Os02g0202500 protein (Os02g0202500), Oryza sativa

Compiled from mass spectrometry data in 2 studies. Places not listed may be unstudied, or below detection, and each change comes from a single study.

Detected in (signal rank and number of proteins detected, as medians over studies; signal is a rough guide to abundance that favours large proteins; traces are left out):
  shoot | #1400 of 4300 (1 study)
  shoot (Oryza sativa with Rhizoctonia solani) | #1700 of 4300 (1 study)
  seedling | #2000 of 4200 (1 study)